**svila – Supervillin a in Danio rerio**

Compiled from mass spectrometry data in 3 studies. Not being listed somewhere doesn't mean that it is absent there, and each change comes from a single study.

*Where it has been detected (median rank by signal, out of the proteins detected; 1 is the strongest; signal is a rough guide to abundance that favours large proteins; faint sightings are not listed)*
  heart	rank 420 of 1200 (1 study)
  ventricle	rank 3200 of 5000 (1 study)
  atrium	rank 3600 of 5300 (1 study)
  larval trunk	rank 3900 of 5700 (1 study)